**A0A5G2REG7 – Protein S100 in Sus scrofa**

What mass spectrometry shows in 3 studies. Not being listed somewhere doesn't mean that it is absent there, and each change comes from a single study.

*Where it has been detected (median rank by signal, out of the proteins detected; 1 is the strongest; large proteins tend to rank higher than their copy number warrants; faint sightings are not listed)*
- distal colon | rank 140 of 3200 (1 study)
- cecum | rank 190 of 3500 (1 study)
- proximal colon | rank 310 of 3500 (1 study)
- stomach fundus | rank 260 of 2400 (1 study)
- jejunum | rank 610 of 3500 (1 study)
- duodenum | rank 620 of 3500 (1 study)
- ileum | rank 610 of 3300 (1 study)
- stomach pylorus | rank 940 of 3000 (1 study)
- lung | rank 2600 of 6100 (1 study)
- endometrium | rank 2800 of 5100 (1 study)